ilvH (Acetolactate synthase isozyme 3 small subunit) in Escherichia coli

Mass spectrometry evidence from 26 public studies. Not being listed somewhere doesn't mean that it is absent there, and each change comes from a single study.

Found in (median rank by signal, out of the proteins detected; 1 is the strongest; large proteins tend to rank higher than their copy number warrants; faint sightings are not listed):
  biofilm [no. 610 of 2400 (1 study)]
  cultured cells [no. 610 of 1700 (21 studies, middle half 500 to 960)]

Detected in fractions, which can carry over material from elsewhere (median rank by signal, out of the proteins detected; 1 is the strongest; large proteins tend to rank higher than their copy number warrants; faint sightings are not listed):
  cultured cells, membranes [no. 210 of 1300 (1 study)]
  cultured cells, soluble fraction [no. 280 of 2100 (1 study)]
  cultured cells, insoluble fraction [no. 340 of 2100 (1 study)]
  cultured cells, protein aggregates [no. 410 of 2400 (1 study)]

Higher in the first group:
  hfq deletion vs wild type, in Escherichia coli K-12 MG1655 cells grown in Gutnick minimal medium and nitrogen-starved for 24 h: 1.3-fold (n=3)

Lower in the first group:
  editing-deficient IleRS vs wild-type IleRS, both with clpB deletion and valine added, in Escherichia coli K-12 cells: 1.9-fold (n=4)
  editing-deficient IleRS vs wild-type IleRS, both with clpB deletion and norvaline added, in Escherichia coli K-12 cells: 2.4-fold (n=4)
  valine added vs no addition, editing-deficient IleRS with clpB deletion, in Escherichia coli K-12 cells: 1.9-fold (n=4)
  norvaline added vs no addition, editing-deficient IleRS with clpB deletion, in Escherichia coli K-12 cells: 4.8-fold (n=4); this study has 2 more such comparisons
  exponential phase vs lag phase, in Escherichia coli K-12 DH5α cells grown in M9LB medium: 1.3-fold (n=3)
  glucose plus casamino acids vs glucose only, wild type, in Escherichia coli BW25113 cells grown in M9 minimal medium: 12-fold (n=3)
  glucose plus casamino acids vs glucose only, argR deletion, in Escherichia coli BW25113 cells grown in M9 minimal medium: quantified only in argR glucose (n=3)
  tolC ybjP double deletion vs wild type, exponential phase, in Escherichia coli BW25113 cells grown in Mueller Hinton broth, exponential phase: 1.9-fold (n=3)
  Resc4 expression vs natural metC expression, in soluble fraction of E. coli delta metC cells grown in minimal medium to stationary phase: 1.7-fold (n=3)

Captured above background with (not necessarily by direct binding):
  PL8 probe enrichment vs DMSO, in probe-labelled proteins enriched from live Escherichia coli K12 ΔpdxJ cells: 13-fold (n=3)